BIN1 isoform 1 TurboID proximity proteome versus cytosolic TurboID in adult mouse hippocampus and cortex

BIN1 is an adaptor protein that shapes membranes and is a major genetic risk factor for late-onset Alzheimer's disease. In neurons it sits mainly at presynaptic terminals. Adult C57BL/6J mice expressed either neuronal BIN1 isoform 1 fused to the biotin ligase TurboID or a cytosolic TurboID control in brain neurons, and received biotin in their drinking water for five days. Biotinylated proteins were then captured with streptavidin from hippocampus-cortex and compared between the two constructs.

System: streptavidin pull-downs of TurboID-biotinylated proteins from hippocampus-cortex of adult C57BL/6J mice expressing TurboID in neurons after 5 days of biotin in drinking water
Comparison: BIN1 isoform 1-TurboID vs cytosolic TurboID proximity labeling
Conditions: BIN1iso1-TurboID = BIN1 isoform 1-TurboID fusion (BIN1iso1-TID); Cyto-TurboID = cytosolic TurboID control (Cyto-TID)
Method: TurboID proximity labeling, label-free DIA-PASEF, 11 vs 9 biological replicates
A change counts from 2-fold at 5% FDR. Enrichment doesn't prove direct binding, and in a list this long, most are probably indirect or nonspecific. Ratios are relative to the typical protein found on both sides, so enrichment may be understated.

Of 6558 proteins tested, 128 were enriched.

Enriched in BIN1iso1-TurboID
gene	protein	fold	q
Ranbp1	Ran-specific GTPase-activating protein	8.4×	2e-16
Bin1	Myc box-dependent-interacting protein 1	8×	3e-09
Amph	Amphiphysin	7.6×	7e-10
Rusc1	AP-4 complex accessory subunit RUSC1	7.1×	2e-13
Ttll5	Tubulin polyglutamylase TTLL5	4.9×	0.0003
Nisch	Nischarin	4.8×	6e-15
Cdk16	Cyclin-dependent kinase 16	4.3×	6e-13
Wdr44	WD repeat-containing protein 44	4.3×	3e-09
Sos1	Son of sevenless homolog 1	4.1×	2e-11
Pir	Pirin	4.1×	3e-11
Kgd4	Alpha-ketoglutarate dehydrogenase component 4	3.7×	1e-10
Hspe1	10 kDa heat shock protein, mitochondrial	3.5×	2e-09
Synj1	Synaptojanin-1	3.5×	7e-11
Lysmd2	LysM and putative peptidoglycan-binding domain-containing protein 2	3.5×	5e-09
Asap2	Arf-GAP with SH3 domain, ANK repeat and PH domain-containing protein 2	3.3×	6e-13
Ppp3ca	Protein phosphatase 3 catalytic subunit alpha	3.3×	1e-09
Pik3c2b	Phosphatidylinositol-4-phosphate 3-kinase	3.2×	4e-10
Mrps10	Small ribosomal subunit protein uS10m	3.1×	4e-09
Mrps24	Small ribosomal subunit protein uS3m	3×	5e-08
Mrps14	Small ribosomal subunit protein uS14m	3×	4e-09
Hscb	Iron-sulfur cluster co-chaperone protein HscB	3×	5e-10
Calb2	Calretinin	2.9×	2e-06
Epn1	Epsin-1	2.9×	6e-07
Arhgap44	Rho GTPase-activating protein 44	2.9×	7e-11
Dnm3	Dynamin-3	2.9×	7e-11
Mrps35	Small ribosomal subunit protein mS35	2.9×	1e-07
Ptcd3	Small ribosomal subunit protein mS39	2.9×	6e-08
Mrps9	Small ribosomal subunit protein uS9m	2.9×	4e-08
Necap1	Adaptin ear-binding coat-associated protein 1	2.8×	1e-08
Wdr54	WD repeat-containing protein 54	2.8×	8e-05
Wipf2	WAS/WASL-interacting protein family member 2	2.8×	5e-07
Aak1	AP2-associated protein kinase 1	2.8×	7e-07
AW551984	Expressed sequence AW551984	2.8×	1e-09
Sh3gl2	Endophilin-A1	2.8×	2e-08
Pnpt1	Polyribonucleotide nucleotidyltransferase 1, mitochondrial	2.8×	4e-12
Ndufv3	Complex I-9kD	2.8×	1e-10
Mrps31	Small ribosomal subunit protein mS31	2.7×	7e-08
Sirt2	NAD-dependent protein deacetylase sirtuin-2	2.7×	2e-06
Dnm1	Dynamin-1	2.7×	2e-10
Fam171a2	Protein FAM171A2	2.7×	2e-08
Tbc1d10b	TBC1 domain family member 10B	2.7×	1e-08
Trmt9b	Probable tRNA methyltransferase 9B	2.7×	2e-08
Camkk1	Calcium/calmodulin-dependent protein kinase kinase 1	2.6×	3e-12
Sh3d19	SH3 domain-containing protein 19	2.6×	2e-08
Crip2	Cysteine-rich protein 2	2.6×	6e-05
Lig1	DNA ligase 1	2.6×	0.0008
Mapt	Microtubule-associated protein tau	2.5×	3e-06
Tnk2	Activated CDC42 kinase 1	2.5×	5e-10
Snap91	Clathrin coat assembly protein AP180	2.5×	2e-07
Cbl	E3 ubiquitin-protein ligase CBL	2.5×	3e-08
Dnajc6	Auxilin	2.5×	3e-06
Reps2	RalBP1-associated Eps domain-containing protein 2	2.5×	2e-06
Ppil3	Peptidyl-prolyl cis-trans isomerase-like 3	2.4×	2e-08
Cblb	E3 ubiquitin-protein ligase CBL-B	2.4×	5e-08
Elac1	Zinc phosphodiesterase ELAC protein 1	2.4×	2e-06
Nudt16	U8 snoRNA-decapping enzyme	2.4×	4e-08
Pkn1	Serine/threonine-protein kinase N1	2.4×	9e-07
Thoc1	THO complex subunit 1	2.4×	0.0004
Tppp3	Tubulin polymerization-promoting protein family member 3	2.3×	1e-07
Nrip2	Nuclear receptor-interacting protein 2	2.3×	7e-06
Efhd2	EF-hand domain-containing protein D2	2.3×	6e-05
Hoga1	4-hydroxy-2-oxoglutarate aldolase, mitochondrial	2.3×	0.0006
Cdv3	Protein CDV3	2.3×	2e-05
Pdap1	28 kDa heat- and acid-stable phosphoprotein	2.3×	5e-06
Dpysl3	Dihydropyrimidinase-related protein 3	2.3×	1e-08
Zyx	Zyxin	2.3×	0.0001
Ensa	Alpha-endosulfine	2.3×	4e-05
Snx9	Sorting nexin-9	2.3×	9e-10
Fhl1	Four and a half LIM domains protein 1	2.3×	8e-08
Ralbp1	RalA-binding protein 1	2.3×	5e-06
Hcfc1	Host cell factor 1	2.3×	1e-10
Septin6	Septin-6	2.3×	8e-05
Rcan1	Calcipressin-1	2.3×	3e-08
Ccdc85a	Coiled-coil domain-containing protein 85A	2.2×	1e-06
Inpp5j	Phosphatidylinositol 4,5-bisphosphate 5-phosphatase A	2.2×	2e-05
Asap1	Arf-GAP with SH3 domain, ANK repeat and PH domain-containing protein 1	2.2×	5e-05
Naa80	N-alpha-acetyltransferase 80	2.2×	4e-05
Dlst	Dihydrolipoyllysine-residue succinyltransferase component of 2-oxoglutarate dehydrogenase complex, mitochondrial	2.2×	0.001
Hars1	Histidine--tRNA ligase, cytoplasmic	2.2×	8e-09
Sdk1	Protein sidekick-1	2.2×	0.0004
Numbl	Numb-like protein	2.2×	6e-07
Xpnpep3	Xaa-Pro aminopeptidase 3	2.2×	2e-09
Numb	Protein numb homolog	2.2×	9e-07
Rin2	Ras and Rab interactor 2	2.2×	1e-05
Vwa5b1	von Willebrand factor A domain-containing protein 5B1	2.2×	3e-07
Micall1	MICAL-like protein 1	2.2×	2e-08
Sh3pxd2b	SH3 and PX domain-containing protein 2B	2.2×	9e-08
Sh3gl3	Endophilin-A3	2.2×	5e-07
Abl1	Tyrosine-protein kinase ABL1	2.2×	6e-07
Col25a1	Collagen alpha-1(XXV) chain	2.2×	0.0002
Paip1	Polyadenylate-binding protein-interacting protein 1	2.2×	2e-08
Ppp3r1	Calcineurin subunit B type 1	2.1×	7e-05
Smap1	Stromal membrane-associated protein 1	2.1×	9e-06
Sgip1	SH3-containing GRB2-like protein 3-interacting protein 1	2.1×	3e-07
Reps1	RalBP1-associated Eps domain-containing protein 1	2.1×	6e-06
Septin9	Septin-9	2.1×	8e-09
Igbp1b	Immunoglobulin-binding protein 1b	2.1×	0.0002
Abat	4-aminobutyrate aminotransferase, mitochondrial	2.1×	4e-07
Pdlim3	PDZ and LIM domain protein 3	2.1×	5e-06
Mettl17	Ribosome assembly protein METTL17, mitochondrial	2.1×	5e-08
Cryz	Quinone oxidoreductase	2.1×	2e-08
Sh3rf1	E3 ubiquitin-protein ligase SH3RF1	2.1×	2e-10
Nit2	Omega-amidase NIT2	2.1×	1e-07
Them4	Acyl-coenzyme A thioesterase THEM4	2.1×	5e-07
Map3k7	Mitogen-activated protein kinase kinase kinase 7	2.1×	9e-07
Garem1	GRB2-associated and regulator of MAPK protein	2.1×	2e-07
Cdc27	Cell division cycle protein 27 homolog	2.1×	1e-07
Epn2	Epsin-2	2.1×	3e-05
Lasp1	LIM and SH3 domain protein 1	2.1×	9e-06
Uros	Uroporphyrinogen-III synthase	2.1×	3e-09
Bcar1	Breast cancer anti-estrogen resistance protein 1	2.1×	2e-06
Abl2	Tyrosine-protein kinase ABL2	2.1×	1e-07
Ppp1r13b	Apoptosis-stimulating of p53 protein 1	2.1×	3e-06
Cradd	Death domain-containing protein CRADD	2.1×	2e-06
Mydgf	Myeloid-derived growth factor	2.1×	0.0009
Ctu2	Cytoplasmic tRNA 2-thiolation protein 2	2×	3e-08
Ocrl	Inositol polyphosphate 5-phosphatase OCRL	2×	3e-07
Rcan2	Calcipressin-2	2×	3e-07
Apbb3	Amyloid-beta A4 precursor protein-binding family B member 3	2×	6e-05
Pak2	Serine/threonine-protein kinase PAK 2	2×	2e-05
Vcpip1	Deubiquitinating protein VCPIP1	2×	2e-05
Nanos1	Nanos homolog 1	2×	0.01
Srcin1	SRC kinase signaling inhibitor 1	2×	2e-06
Septin11	Septin-11	2×	0.0002
Gak	Cyclin-G-associated kinase	2×	1e-07
Dtx3	Probable E3 ubiquitin-protein ligase DTX3	2×	4e-09
Fam171b	Protein FAM171B	2×	9e-07
Gch1	GTP cyclohydrolase 1	2×	0.005

Proteins of clathrin-mediated endocytosis and synaptic vesicle recycling stand out among the enriched proteins, including amphiphysin, synaptojanin-1, dynamin-3, epsin-1, NECAP1 and ASAP2. Several small-subunit mitochondrial ribosomal proteins are also enriched. The fusion carries human BIN1, so part of the Bin1 signal may come from the bait itself rather than from endogenous mouse BIN1.